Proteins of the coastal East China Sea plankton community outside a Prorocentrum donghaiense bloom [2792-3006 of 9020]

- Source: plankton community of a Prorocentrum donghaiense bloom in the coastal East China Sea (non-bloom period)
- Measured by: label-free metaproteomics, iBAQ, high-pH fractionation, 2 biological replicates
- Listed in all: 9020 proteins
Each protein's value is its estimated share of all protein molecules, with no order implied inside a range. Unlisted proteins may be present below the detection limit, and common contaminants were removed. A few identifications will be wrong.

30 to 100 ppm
- CL1575.Contig1_All – 1-127 90 470 unnamed protein product from Albugo candida
- CL23011.Contig4_All – 1-208 88 711 uracil phosphoribosyl transferase, partial from Karenia brevis
- CL23767.Contig1_All – 1-392 106 1281 elongation factor Tu 1 from Aphanomyces invadans
- CL25242.Contig3_All – 1-186 48 605 RL9, ribosomal protein 9 from Thalassiosira pseudonana
- CL3909.Contig2_All – 1-255 237 1001 hypothetical protein EMIHUDRAFT_44322, partial from Emiliania huxleyi
- CL49407.Contig1_All – 1-762 141 2426 hypothetical protein EMIHUDRAFT_51266, partial from Emiliania huxleyi
- CL5760.Contig3_All – 1-168 142 645 hypothetical protein THAOC_12403 from Thalassiosira oceanica
- CL9496.Contig2_All – 1-194 12 593 hypothetical protein THAOC_09684 from Thalassiosira oceanica
- PH1 – 1-105 123 437 Pleckstrin homology domain-containing protein 1 from Arabidopsis thaliana
- Unigene104720_All – 1-200 114 713 hypothetical protein H310_06152 from Aphanomyces invadans
- Unigene112026_All – 1-692 26 2101 dynein 1b-like protein from Marsilea vestita
- Unigene142145_All – 1-134 95 496 Cytochrome b6-f complex iron-sulfur subunit, chloroplastic from Auxenochlorella protothecoides
- Unigene21614_All – 1-134 290 691 conserved unknown protein from Ectocarpus siliculosus
- Unigene23346_All – 1-144 135 566 prefoldin subunit, putative from Phytophthora infestans
- Unigene4120_All – 1-155 9 473 unknown from Picea sitchensis

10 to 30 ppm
- At1g12150 – 1-399 295 1491 WEB family protein At1g12150 from Arabidopsis thaliana
- BCE2 – 1-70 66 275 Lipoamide acyltransferase component of branched-chain alpha-keto acid dehydrogenase complex, mitochondrial from Arabidopsis thaliana
- CL1003.Contig3_All
- CL10368.Contig2_All – 1-176 24 551 light-harvesting protein, partial from Symbiodinium sp. C3
- CL10823.Contig2_All – 1-184 144 695 hypothetical protein AURANDRAFT_12663, partial from Aureococcus anophagefferens
- CL11138.Contig1_All – 1-704 105 2216 eukaryotic initiation factor 3b from Ectocarpus siliculosus
- CL11532.Contig2_All – 1-474 9 1430 hypothetical protein AURANDRAFT_38992 from Aureococcus anophagefferens
- CL11624.Contig4_All – 1-442 147 1472 hypothetical protein GUITHDRAFT_159419 from Guillardia theta
- CL12218.Contig3_All – 1-522 89 1654 importin alpha 1 subunit-like protein from Thalassiosira pseudonana
- CL12272.Contig5_All – 1-650 198 2147 PREDICTED: crooked neck-like protein 1-like isoform X1 from Glycine max
- CL13716.Contig6_All – 1-550 640 2289 predicted protein from Physcomitrella patens
- CL15066.Contig4_All
- CL15897.Contig2_All – 1-424 87 1358 3-deoxy-7-phosphoheptulonate synthase from Emiliania huxleyi
- CL16587.Contig2_All – 1-378 70 1203 hypothetical protein THAOC_03561 from Thalassiosira oceanica
- CL17090.Contig2_All – 1-600 228 2027 unnamed protein product from Blastocystis hominis
- CL17187.Contig3_All – 1-120 157 516 PREDICTED: cytochrome b-c1 complex subunit 7-like from Oryza brachyantha
- CL1725.Contig9_All – 1-907 105 2825 PREDICTED: ATP-dependent Clp protease ATP-binding subunit clpA homolog CD4B, chloroplastic from Nelumbo nucifera
- CL17693.Contig2_All from Brassica napus
- CL20421.Contig2_All – 1-363 502 1590 hypothetical protein AURANDRAFT_70874 from Aureococcus anophagefferens
- CL2129.Contig18_All – 1-321 1 963 chloroplast transketolase from Heterocapsa triquetra
- CL23570.Contig1_All – 1-620 2 1861 predicted protein from Hordeum vulgare
- CL2433.Contig4_All – 1-627 77 1957 predicted protein from Micromonas sp. RCC299
- CL24420.Contig2_All – 1-333 168 1166 hypothetical protein THAOC_04284 from Thalassiosira oceanica
- CL25558.Contig4_All – 1-531 50 1642 type I chaperonin GroEL from Rhodomonas salina
- CL2633.Contig2_All – 1-382 73 1218 predicted protein from Phaeodactylum tricornutum
- CL2670.Contig2_All – 1-353 112 1170 hypothetical protein H310_14528 from Aphanomyces invadans
- CL26923.Contig2_All
- CL29298.Contig1_All – 1-50 93 242 unknown from Heterocapsa triquetra
- CL29407.Contig1_All from Ectocarpus siliculosus
- CL29943.Contig6_All
- CL32554.Contig3_All – 1-185 103 657 ubiquitin-conjugating enzyme E2, catalytic (UBCc) domain from Noctiluca scintillans
- CL33596.Contig2_All – 1-261 314 1096 hypothetical protein AURANDRAFT_29097 from Aureococcus anophagefferens
- CL33970.Contig3_All – 1-438 23 1336 hypothetical protein POPTR_0006s13310g from Populus trichocarpa
- CL35975.Contig4_All – 1-374 10 1131 hypothetical protein VOLCADRAFT_81727 from Volvox carteri
- CL37681.Contig2_All from Brassica napus
- CL37845.Contig2_All – 1-645 185 2119 unnamed protein product from Blastocystis hominis
- CL38606.Contig2_All – 1-116 15 362 hypothetical protein EMIHUDRAFT_431150 from Emiliania huxleyi
- CL3992.Contig2_All – 1-322 82 1047 predicted protein from Micromonas sp. RCC299
- CL41151.Contig1_All – 1-136 46 453 ribosomal protein L27
- CL45481.Contig1_All – 1-143 41 469 hypothetical protein VOLCADRAFT_104291 from Volvox carteri
- CL4604.Contig3_All – 1-398 234 1427 malate dehydrogenase from Heterocapsa triquetra
- CL47399.Contig1_All – 1-247 56 796 fucoxanthin chl a/c protein, lhca clade from Thalassiosira pseudonana
- CL47952.Contig2_All – 1-594 247 2028 predicted protein from Micromonas sp. RCC299
- CL48304.Contig3_All – 1-518 96 1649 hypothetical protein VOLCADRAFT_81727 from Volvox carteri
- CL48840.Contig2_All – 1-176 99 626 peptidyl-prolyl isomerase from Emiliania huxleyi
- CL49585.Contig1_All – 1-138 230 643 predicted protein from Thalassiosira pseudonana
- CL51309.Contig2_All – 1-211 253 885 hypothetical protein EMIHUDRAFT_248984 from Emiliania huxleyi
- CL52125.Contig2_All – 1-317 30 980 hypothetical protein VOLCADRAFT_99895 from Volvox carteri
- CL52132.Contig1_All – 1-298 61 954 hypothetical protein M569_11479, partial from Genlisea aurea
- CL52838.Contig2_All – 1-172 83 598 ribosomal protein L11 from Karlodinium veneficum
- CL53273.Contig3_All – 1-365 67 1161 chloroplast peridinin-chlorophyll a-binding protein precursor from Alexandrium tamarense
- CL54568.Contig1_All – 1-147 63 503 calmodulin-like protein from Karlodinium veneficum
- CL58624.Contig2_All – 1-407 128 1348 hypothetical protein PHYSODRAFT_547617 from Phytophthora sojae
- CL5886.Contig2_All – 1-283 54 902 triosephosphate isomerase from Phaeodactylum tricornutum
- CL59477.Contig1_All – 1-161 38 520 PREDICTED: 60S ribosomal protein L6 from Nelumbo nucifera
- CL6083.Contig2_All – 1-253 115 873 methionine sulfoxide reductase from Emiliania huxleyi
- CL64110.Contig1_All – 1-350 40 1089 predicted protein from Chlamydomonas reinhardtii
- CL6421.Contig11_All – 1-312 1526 2461 fructose 1,6 biphosphate aldolase from Amphidinium carterae
- CL6497.Contig2_All – 1-572 156 1871 cell division protein from Rhodomonas salina
- CL67190.Contig6_All – 1-387 60 1220 60S ribosomal protein L3 from Saprolegnia parasitica
- CL68563.Contig11_All – 1-206 2 619 hypothetical protein H310_08544 from Aphanomyces invadans
- CL68645.Contig1_All – 1-165 32 526 RS11, ribosomal protein 11 40S small ribosomal subunit from Thalassiosira pseudonana
- CL68675.Contig6_All – 1-185 58 612 hypothetical protein SELMODRAFT_157263 from Selaginella moellendorffii
- CL68830.Contig1_All – 1-598 89 1882 PREDICTED: myosin-4-like from Solanum lycopersicum
- CL7148.Contig2_All – 1-155 3 467 chloroplast light harvesting complex protein from Heterocapsa triquetra
- CL7485.Contig1_All
- CL7593.Contig6_All – 1-193 104 682 60S ribosomal protein L6 (YL 16 like) from Cyanophora paradoxa
- CL9315.Contig2_All – 1-531 140 1732 Peptidase S49 from Ostreococcus tauri
- CL9669.Contig2_All – 1-128 121 504 hypothetical protein AURANDRAFT_17315, partial from Aureococcus anophagefferens
- Unigene100215_All – 1-271 128 940 conserved unknown protein from Ectocarpus siliculosus
- Unigene100443_All – 1-500 175 1674 inosine-5&apos from Saprolegnia diclina
- Unigene100573_All – 1-345 61 1095 chloroplast beta-keto acyl reductase from Emiliania huxleyi
- Unigene102547_All
- Unigene1027_All – 1-263 62 850 rhodopsin from Polarella glacialis
- Unigene109493_All – 1-139 54 470 unknown from Pfiesteria piscicida
- Unigene112001_All – 1-102 18 323 40S ribosomal protein S16 from Coccomyxa subellipsoidea
- Unigene116971_All from Crypthecodinium cohnii
- Unigene118344_All – 1-511 309 1841 hypothetical protein GUITHDRAFT_157624 from Guillardia theta
- Unigene119716_All – 1-442 194 1519 predicted protein from Physcomitrella patens
- Unigene120644_All – 1-478 40 1473 hypothetical protein COCSUDRAFT_45928 from Coccomyxa subellipsoidea
- Unigene121006_All – 1-256 136 903 unnamed protein product from Chondrus crispus
- Unigene121085_All – 1-303 903 1811 hypothetical protein SORBIDRAFT_04g000230 from Sorghum bicolor
- Unigene121781_All – 1-339 223 1239 predicted protein from Hordeum vulgare
- Unigene122122_All – 1-305 24 938 hypothetical protein AURANDRAFT_38992 from Aureococcus anophagefferens
- Unigene122501_All – 1-523 93 1661 T-complex protein 1 subunit beta from Bathycoccus prasinos
- Unigene122517_All
- Unigene123433_All – 1-142 513 938 PREDICTED: protein disulfide isomerase-like 1-4 from Nelumbo nucifera
- Unigene126707_All_1
- Unigene128090_All – 1-229 52 738 plastocyanin from Thalassiosira oceanica
- Unigene128876_All – 1-374 193 1314 chloroplast light harvesting protein isoform 12 from Karlodinium veneficum
- Unigene12940_All – 1-408 21 1244 isocitrate dehydrogenase from Phytophthora parasitica
- Unigene129428_All – 1-195 255 839 hypothetical protein THAOC_03118, partial from Thalassiosira oceanica
- Unigene131218_All – 1-436 13 1320 hypothetical protein POPTR_0013s03260g from Populus trichocarpa
- Unigene133695_All – 1-211 9 641 40S ribosomal protein S5, putative from Ricinus communis
- Unigene138049_All
- Unigene138799_All – 1-223 252 920 hypothetical protein EMIHUDRAFT_99465 from Emiliania huxleyi
- Unigene139387_All – 1-285 403 1257 hypothetical protein THAOC_15292 from Thalassiosira oceanica
- Unigene139480_All – 1-436 289 1596 hypothetical protein COCSUDRAFT_49231 from Coccomyxa subellipsoidea
- Unigene140163_All – 1-353 1 1059 hypothetical protein AURANDRAFT_63826 from Aureococcus anophagefferens
- Unigene146351_All – 1-156 278 745 hypothetical protein EMIHUDRAFT_109609 from Emiliania huxleyi
- Unigene150274_All
- Unigene152958_All – 1-107 45 365 predicted protein from Phaeodactylum tricornutum
- Unigene153734_All – 1-224 84 755 NUOE homolog, NADH dehydrogenase (ubiquinone) subunit from Chondrus crispus
- Unigene156612_All – 1-264 70 861 manganese superoxide dismutase from Symbiodinium sp. C15
- Unigene156792_All – 1-319 299 1255 predicted protein from Hordeum vulgare
- Unigene157285_All – 1-373 118 1236 hypothetical protein AURANDRAFT_22037 from Aureococcus anophagefferens
- Unigene157811_All – 1-607 86 1906 probable bifunctional purine synthesis protein from Ectocarpus siliculosus
- Unigene158555_All – 1-193 69 647 ribosomal protein L18 from Karlodinium veneficum
- Unigene158701_All – 1-197 102 692 SNARE-like superfamily protein from Theobroma cacao
- Unigene159810_All – 1-239 415 1131 ribosomal protein S4 from Acromastigum mooreanum
- Unigene160060_All – 1-688 85 2148 hypothetical protein OsI_37679 from Oryza sativa
- Unigene160833_All – 1-112 292 627 blue copper protein from Chlamydomonas reinhardtii
- Unigene161991_All_1
- Unigene162184_All – 1-262 9 794 chloroplast light harvesting complex protein from Heterocapsa triquetra
- Unigene162394_All – 1-386 16 1173 hypothetical protein SPRG_18795 from Saprolegnia parasitica
- Unigene162533_All – 1-356 254 1321 hypothetical protein AMTR_s00106p00013240 from Amborella trichopoda
- Unigene164020_All – 1-125 50 424 predicted protein from Hordeum vulgare
- Unigene168034_All
- Unigene16873_All – 1-208 30 653 chloroplast cytochrome b6, partial from Isochrysis galbana
- Unigene169043_All – 1-160 18 497 PREDICTED: 60S ribosomal protein L12 from Eucalyptus grandis
- Unigene171021_All – 1-121 86 448 unknown protein from Heterocapsa triquetra
- Unigene172155_All – 1-244 67 798 conserved hypothetical protein from Phytophthora infestans
- Unigene172266_All
- Unigene172431_All
- Unigene178532_All – 1-236 47 754 unnamed protein product from Coffea canephora
- Unigene179257_All – 1-318 215 1168 hypothetical protein EMIHUDRAFT_232031 from Emiliania huxleyi
- Unigene180468_All – 1-354 386 1447 predicted protein from Micromonas sp. RCC299
- Unigene181158_All – 1-263 164 952 hypothetical protein COCSUDRAFT_64835 from Coccomyxa subellipsoidea
- Unigene181635_All – 1-299 247 1143 hypothetical protein EMIHUDRAFT_61243 from Emiliania huxleyi
- Unigene184326_All – 1-260 6 785 hypothetical protein AURANDRAFT_5527, partial from Aureococcus anophagefferens
- Unigene193251_All
- Unigene204525_All – 1-146 3 440 voltage-dependent anion channel, MPP family from Galdieria sulphuraria
- Unigene20487_All – 1-365 116 1210 hypothetical protein L484_022663 from Morus notabilis
- Unigene215242_All – 1-78 5 238 hypothetical protein EMIHUDRAFT_414756 from Emiliania huxleyi
- Unigene21736_All – 1-613 145 1983 hypothetical protein EMIHUDRAFT_422478 from Emiliania huxleyi
- Unigene218227_All – 1-81 1 243 ATP synthase CF1 subunit alpha from Heterocapsa triquetra
- Unigene23217_All – 1-292 9 884 hypothetical protein EMIHUDRAFT_349981 from Emiliania huxleyi
- Unigene23426_All
- Unigene23551_All – 1-238 108 821 SRP receptor, beta subunit from Selaginella moellendorffii
- Unigene23986_All – 50S ribosomal protein L2, chloroplastic (chloroplast) from Spirogyra maxima
- Unigene26043_All from Brassica napus
- Unigene26519_All – 1-179 3 539 pyruvate phosphate dikinase (PPDK) / phosphoenolpyruvate synthase from Galdieria sulphuraria
- Unigene279463_All – 1-108 1 324 ATP synthase beta from Pfiesteria piscicida
- Unigene300295_All – 1-70 11 220 predicted protein from Bathycoccus prasinos
- Unigene31716_All
- Unigene3225_All – 40S ribosomal protein S12 from Cyanophora paradoxa
- Unigene360215_All – 1-78 1 234 predicted protein from Hordeum vulgare
- Unigene366125_All – 1-103 1 309 ribosomal protein L18A from Karlodinium veneficum
- Unigene373775_All – 1-86 2 259 large subunit ribosomal protein L27e, cytoplasmic from Guillardia theta
- Unigene37485_All – 1-210 34 663 hypothetical protein THAOC_09937 from Thalassiosira oceanica
- Unigene379302_All – 1-117 2 352 hypothetical protein AURANDRAFT_69678 from Aureococcus anophagefferens
- Unigene390516_All – 1-86 1 258 emp24/gp25L/p24 family protein from Populus trichocarpa
- Unigene39713_All – 1-436 396 1703 hypothetical protein EMIHUDRAFT_445376 from Emiliania huxleyi
- Unigene39814_All – 1-238 222 935 predicted protein from Micromonas sp. RCC299
- Unigene405069_All
- Unigene409506_All
- Unigene41021_All – 1-239 110 826 PREDICTED: uncharacterized protein LOC100500011 isoform X1 from Glycine max
- Unigene416311_All – 1-72 2 217 small ubiquitin-like protein from Pfiesteria piscicida
- Unigene43188_All – 1-395 83 1267 hypothetical protein THAOC_36927 from Thalassiosira oceanica
- Unigene439237_All – 1-95 3 287 hypothetical protein GUITHDRAFT_156873 from Guillardia theta
- Unigene44346_All – 1-125 583 957 Photosystem I reaction center subunit II (PsaD) from Paulinella chromatophora
- Unigene4473_All – 1-187 78 638 40S ribosomal protein S5 from Pfiesteria piscicida
- Unigene451886_All
- Unigene453325_All – 1-222 104 769 hypothetical protein GUITHDRAFT_70552 from Guillardia theta
- Unigene45562_All – 1-80 112 351 PREDICTED: glycine-rich protein 2-like from Brachypodium distachyon
- Unigene457307_All
- Unigene458358_All – 1-122 5 370 histone H2B from Aphanomyces invadans
- Unigene458382_All – 1-107 3 323 predicted protein from Thalassiosira pseudonana
- Unigene46015_All from Ammopiptanthus mongolicus
- Unigene461986_All – 1-268 27 830 predicted protein from Thalassiosira pseudonana
- Unigene46890_All – 1-144 27 458 hypothetical protein EMIHUDRAFT_246548 from Emiliania huxleyi
- Unigene481391_All – 1-99 52 348 RNA polymerase II transcription elongation factor Elongin/SIII, subunit elongin C from Ectocarpus siliculosus
- Unigene515498_All
- Unigene52120_All
- Unigene523972_All – 1-136 18 425 PREDICTED: translational activator GCN1 isoform X2 from Brachypodium distachyon
- Unigene6103_All – 1-196 236 823 inner mitochondrial membrane protein Sco1p from Galdieria sulphuraria
- Unigene61630_All – 1-255 55 819 40S ribosomal protein S4 from Cyanidioschyzon merolae
- Unigene62694_All
- Unigene63002_All – 1-127 52 432 ribosomal protein S10 from Amphidinium carterae
- Unigene64217_All – 1-126 34 411 glutamyl-tRNA(gln) amidotransferase subunit A, putative from Ricinus communis
- Unigene657309_All – 1-86 1 258 hypothetical protein VOLCADRAFT_65699 from Volvox carteri
- Unigene68927_All
- Unigene704981_All – 1-35 1 105 hypothetical protein AURANDRAFT_60103 from Aureococcus anophagefferens
- Unigene719737_All
- Unigene72_All – 1-441 2 1324 light-harvesting polyprotein precursor from Amphidinium carterae
- Unigene78626_All – 1-950 188 3037 hypothetical protein GUITHDRAFT_163919 from Guillardia theta
- Unigene81391_All_1
- Unigene823_All – 1-304 42 953 chloroplast cytochrome f from Heterocapsa triquetra
- Unigene82444_All – 1-244 145 876 hypothetical protein POPTR_0001s33930g from Populus trichocarpa
- Unigene82606_All – 1-132 2 397 heat shock protein 90 from Polarella glacialis
- Unigene82720_All – 1-394 213 1394 Pentafunctional AroM protein, partial from Emiliania huxleyi
- Unigene84046_All – 1-233 10 708 conserved unknown protein from Ectocarpus siliculosus
- Unigene84748_All – 1-241 88 810 hypothetical protein EMIHUDRAFT_241042 from Emiliania huxleyi
- Unigene85175_All – 1-296 5 892 predicted protein from Micromonas pusilla
- Unigene85687_All – 1-79 29 265 multiprotein bridging factor type 1 from Pfiesteria piscicida
- Unigene86975_All – 1-108 42 365 unknown from Medicago truncatula
- Unigene88039_All
- Unigene90985_All – 1-144 401 832 hypothetical protein AURANDRAFT_61688 from Aureococcus anophagefferens
- Unigene97757_All – 1-191 3 575 unknown from Symbiodinium sp. C3
- Unigene98544_All